# Helicase ARIP4 (Rad54l2), Mus musculus

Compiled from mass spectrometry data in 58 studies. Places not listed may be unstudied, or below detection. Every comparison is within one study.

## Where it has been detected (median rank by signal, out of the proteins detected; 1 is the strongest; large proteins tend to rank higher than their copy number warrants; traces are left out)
bone marrow inflammatory monocytes — no. 640 of 6700 (1 study)
activated CD4+ T cells — no. 2000 of 4800 (1 study)
head — no. 2700 of 5800 (1 study)
gastruloids — no. 2600 of 5000 (1 study)
B cells — no. 3200 of 7500 (1 study)
Th17 cells — no. 2900 of 6000 (1 study)
anterior presomitic mesoderm — no. 3400 of 7500 (1 study)
Th2 cells — no. 3300 of 7200 (2 studies, 2700 to 3900)
somites — no. 3500 of 7500 (1 study)
natural killer cells — no. 2800 of 4600 (1 study)
naive CD8+ T cells — no. 2700 of 4300 (1 study)
bone marrow pro/pre-B cells — no. 2700 of 4200 (1 study)
posterior presomitic mesoderm — no. 3500 of 7400 (1 study)
immortalized bone marrow-derived macrophages — no. 3200 of 5100 (1 study)
embryo head — no. 3800 of 7400 (1 study)
lymph node T cells — no. 3700 of 7000 (1 study)
activated splenocytes — no. 3200 of 5000 (1 study)
blastocyst — no. 2900 of 4200 (1 study)
CD8+ T cells — no. 3800 of 7300 (4 studies, 2900 to 4400)
mini-oocytes — no. 3600 of 6000 (1 study)
embryo — no. 3600 of 5700 (1 study)
blood progenitor cells — no. 4300 of 8300 (1 study)
glomeruli — no. 4700 of 9700 (1 study)
embryonic fibroblasts — no. 4200 of 7700 (3 studies, 2700 to 4800)
embryonic stem cells — no. 4200 of 7200 (5 studies, 3700 to 4500)
cytotoxic T cells — no. 3900 of 6000 (1 study)
cortical neurons — no. 4100 of 6700 (2 studies, 3000 to 5200)
NIH-3T3 cells — no. 4200 of 6800 (1 study)
B16-F10 cells — no. 4500 of 7400 (1 study)
brain — no. 5300 of 9400 (1 study)
T cells — no. 4500 of 6800 (2 studies, 4100 to 4900)
spermatocytes — no. 4600 of 7000 (1 study)
hematopoietic progenitor cells — no. 4500 of 6600 (1 study)
CD4+ T cells — no. 4700 of 7100 (3 studies, 4500 to 4900)
ML-1 cells — no. 4900 of 7100 (1 study)
thymus — no. 5300 of 8000 (1 study)

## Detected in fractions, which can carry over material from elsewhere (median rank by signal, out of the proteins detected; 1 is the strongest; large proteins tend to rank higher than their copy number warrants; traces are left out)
bone marrow neutrophils, neutrophil extracellular traps (Mus musculus with SFTS virus) — no. 270 of 4200 (1 study)
bone marrow neutrophils, neutrophil extracellular traps — no. 860 of 4600 (1 study)
embryonic stem cells, chromatin — no. 2200 of 7900 (1 study)

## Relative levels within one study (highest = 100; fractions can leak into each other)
kidney 100, liver 35, brain 4
fractions of neural stem cells: cytosol 100, whole 97, nucleus 30

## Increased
TLR9 ligand added vs none, in wild-type B cells stimulated with anti-IgM and anti-CD40, in splenic CD23+ B cells from mice, purified and stimulated in vitro: 1.4× (n=4)
TLR9 ligand added vs none, in Rock1 knockout B cells stimulated with anti-IgM and anti-CD40, in splenic CD23+ B cells from mice, purified and stimulated in vitro: 1.3× (n=4)
blastocyst vs full-grown oocyte, in blastocysts from C57BL/6J female x PWK/PhJ male mice, cultured in vitro from 8-cell embryos vs full-grown oocytes of C57BL/6J female mice: quantified only in Blastocyst (n=2)
CD3/CD28 stimulation for 48 h vs not stimulated, Foxk1 knockout, in CD8+ T cells from wild-type mice: 1.8× (n=4)
zygotene vs leptotene spermatocytes, in sorted male germ cells from mouse testis: 2× (n=3)

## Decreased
anti-CD40 (40 h) vs naive, in B cells purified from lymph nodes of adult C57BL/6 mice: 2.2× (n=3)
Compound 27 Elovl1 inhibitor (5 days) vs vehicle, in cytoplasmic fraction of bone marrow cells from INR leukemic mice co-cultured with bone marrow endothelial cells: 1.5× (n=3)
Compound 27 Elovl1 inhibitor (7 days) vs vehicle, in membrane fraction of bone marrow cells from INR leukemic mice co-cultured with bone marrow endothelial cells: 1.6× (n=3)
CYLD-deficient vs wild-type, day 3 of reprogramming, in mouse embryonic fibroblasts and early iPSC colonies during reprogramming with Yamanaka factors: 1.5× (n=3)
CHIR99021 only (PD0325901 withdrawn) for 3 days vs 2iL, in mouse E14Tg2a embryonic stem cells: 1.8× (n=3)
IL-4 and IL-33 vs untreated, in cultured primary mouse mast cells: 2.3× (n=4)

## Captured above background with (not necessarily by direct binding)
HA-IKZF1 wild-type pull-down vs control cells pull-down, in anti-HA pull-downs from mouse B3 pre-B cells: 16× (n=3)

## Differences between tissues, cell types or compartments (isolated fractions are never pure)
liver vs brain, in Mus musculus: 8× higher (n=2)
nucleus vs whole cell input, in mouse neural stem cells: 3× lower (n=4)
nucleus vs cytosol, in mouse neural stem cells: 3.1× lower (n=4)

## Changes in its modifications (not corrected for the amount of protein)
S1168 and/or S1171 phosphorylation (Q99NG0): ruxolitinib and EPO vs EPO alone, wild-type JAK2, in mouse Ba/F3 pro-B cells expressing JAK2: 1.7× higher (n=4)
S1168 and/or S1171 phosphorylation (Q99NG0): MEK inhibitor vs DMSO, in mouse Ba/F3 pro-B cells expressing JAK2 V617F: 2.1× lower (n=4)
S1168 and/or S1171 phosphorylation (Q99NG0): hepatocyte Lkb1 knockout vs wild type, fasted, in liver of adult male fasted mice with inducible hepatocyte-specific Lkb1 deletion or Cre-negative Lkb1 flox littermate controls: 12× lower (n=4)
S1190 phosphorylation (Q99NG0): ruxolitinib and EPO vs EPO alone, wild-type JAK2, in mouse Ba/F3 pro-B cells expressing JAK2: 2.1× higher (n=4)
S1449 and/or S1450 phosphorylation (Q99NG0): Ybx1 shRNA knockdown vs non-targeting shRNA, in mouse Ba/F3 pro-B cells expressing JAK2 V617F: 1.7× higher (n=4)